== Homo sapiens Transmembrane protease serine 2 (TMPRSS2) ==

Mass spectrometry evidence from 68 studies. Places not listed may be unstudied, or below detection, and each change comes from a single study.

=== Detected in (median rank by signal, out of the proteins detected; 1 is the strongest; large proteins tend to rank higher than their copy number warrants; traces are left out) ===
• semen: no. 100 of 720 (1 study)
• sperm: no. 660 of 4000 (7 studies, 310 to 3000)
• bile: no. 510 of 2000 (2 studies, 480 to 550)
• feces: no. 360 of 610 (1 study)
• urine: no. 660 of 1700 (8 studies, middle half 590 to 920)
• uterine fluid: no. 1000 of 2400 (1 study)
• prostate tumor orthograft (Homo sapiens with Mus musculus): no. 1200 of 3000 (1 study)
• prostate: no. 1700 of 4700 (2 studies, 280 to 3100)
• 2-cell embryo: no. 2100 of 6100 (1 study)
• bronchoalveolar lavage fluid: no. 1400 of 2000 (1 study)
• blastocyst: no. 2300 of 5800 (1 study)
• germinal vesicle oocytes: no. 2700 of 6000 (1 study)
• SK-N-SH cells (Homo sapiens with Severe acute respiratory syndrome coronavirus 2): no. 2400 of 4600 (1 study)
• HK-2 cells (Homo sapiens with Severe acute respiratory syndrome coronavirus 2): no. 2600 of 4300 (1 study)
• Caco-2 cells (Homo sapiens with Severe acute respiratory syndrome coronavirus 2): no. 3000 of 4900 (1 study)
• patient-derived tumoroids: no. 3700 of 6600 (1 study)
• liver metastasis: no. 3800 of 7000 (1 study)
• LNCaP cells: no. 3800 of 6300 (5 studies, 630 to 4800)
• choroid plexus organoids: no. 4000 of 6300 (1 study)
• MCF7 cells: no. 4900 of 8900 (1 study)
• prostate cancer organoids: no. 4500 of 7100 (1 study)
• MDA-MB-468 cells: no. 5700 of 11000 (1 study)
• colon organoids: no. 4700 of 7400 (1 study)
• SW1463 cells: no. 5100 of 8600 (1 study)
• H441 cells: no. 4900 of 7600 (1 study)
• colorectal tumor: no. 5700 of 10000 (1 study)
• LS180 cells: no. 6700 of 11000 (1 study)

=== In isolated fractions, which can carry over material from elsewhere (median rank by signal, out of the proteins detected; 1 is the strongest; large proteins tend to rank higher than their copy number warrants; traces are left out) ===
• seminal plasma, extracellular vesicles: no. 140 of 2200 (1 study)
• urine, extracellular vesicles: no. 220 of 1600 (8 studies, middle half 120 to 310)
• amniotic fluid, extracellular vesicles: no. 490 of 3400 (3 studies, 410 to 580)
• nasal epithelial cells, mucus: no. 1100 of 4000 (1 study)

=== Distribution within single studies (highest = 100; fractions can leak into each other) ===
• prostate cancer cell lines 100, large intestine cancer cell lines 8, thyroid cancer cells 1
• HCC70 cells 100, HCC1187 cells 44, LCC2 cells 24, MCF7 cells 23, down to BT-549 cells 10
• HCC1599 cells 100, MDA-MB-468 cells 75, SUM185PE cells 46, HCC1937 cells 36, down to BT-549 cells 29

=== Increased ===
• colorectal cancer vs adenoma, in colorectal carcinoma tissue vs colorectal adenoma tissue: 3.8x (n=30)
• induced hepatocytes vs iPSCs, both control, in induced hepatocytes differentiated from human iPSCs in culture vs human induced pluripotent stem cells: quantified only in iHep control (n=5)
• 10 nM R1881 vs ethanol vehicle, in human LNCaP cells grown in charcoal-stripped serum medium: 8.7x (n=3)
• co-culture with MDA-MB-231 cells (24 h, Transwell) vs culture alone, in human MCF7 breast cancer cells: 1.5x (n=3)
• RMC-7977 (168 h) vs DMSO, in human PANC-1 pancreatic cancer cells: 11x (n=3)
• hypoxia vs normoxia, both at pH 6.4, in human SW1222 colorectal cancer cells: 2.2x (n=3)
• acidic pH 6.4 vs pH 7.4, both in hypoxia, in human SW1222 colorectal cancer cells: 2.2x (n=3)
• 1 nM R1881 for 14 h vs DMSO, in human VCaP prostate cancer cells after 2 days in hormone-deprived medium: 2.7x (n=3)
• 1 nM R1881 for 28 h vs DMSO, in human VCaP prostate cancer cells after 2 days in hormone-deprived medium: 6.6x (n=3)

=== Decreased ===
• alpha variant SARS-CoV-2 (7 days) vs not infected, in human Calu-3 lung adenocarcinoma cells: 1.4x (n=3)
• compound T (48 h) vs DMSO, in human LNCaP cells: 1.6x (n=3)
• squamous cell carcinoma vs adenocarcinoma, in early-stage non-small cell lung cancer tumours: 1.6x (n=32)
• large cell carcinoma vs adenocarcinoma, in early-stage non-small cell lung cancer tumours: 1.4x (n=22)
• large cell neuroendocrine carcinoma vs adenocarcinoma, in early-stage non-small cell lung cancer tumours: 1.4x (n=10)
• SARS-CoV-2 infection (72 h) vs mock infection, in primary human nasal epithelial cells differentiated at air-liquid interface: 1.6x (n=6)
• castration-resistant LNCaP-AI vs hormone-naive LNCaP tumours, in orthotopic tumours from human LNCaP prostate cancer cells grown in the prostate of male nude mice: 4.1x (n=3)
• apalutamide vs vehicle control, in human VCaP prostate cancer cells: 2x (n=2)

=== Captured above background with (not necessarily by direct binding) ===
• basolateral biotinylated pull-down vs non-biotinylated background, in NeutrAvidin pull-downs from polarized human T84 cell monolayers on transwell inserts: 2.3x (n=4)